== mngR, Mannosyl-D-glycerate transport/metabolism system repressor MngR in Escherichia coli ==

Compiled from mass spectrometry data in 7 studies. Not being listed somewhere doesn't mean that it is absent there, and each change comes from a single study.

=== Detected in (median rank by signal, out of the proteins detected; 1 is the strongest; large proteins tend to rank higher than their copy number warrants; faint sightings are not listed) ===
cultured cells  #1300 of 2300 (4 studies, 320 to 1400)
cultured cells (Escherichia coli with Escherichia virus T7)  #1500 of 2700 (1 study)

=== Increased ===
Escherichia coli W3110 Δrha cells carrying a rhamnose-inducible expression vector, grown in LB | periplasmic hGH production (Hbp signal peptide) vs empty vector | quantified only in Hbp-hGH (n=3)
Escherichia coli W3110 Δrha cells carrying a rhamnose-inducible expression vector, grown in LB | periplasmic hGH production (PhoA signal peptide) vs empty vector | quantified only in PhoA-hGH (n=3)

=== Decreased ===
Escherichia coli K-12 DH5α cells grown in M9LB medium | exponential phase vs lag phase | 1.3-fold (n=3)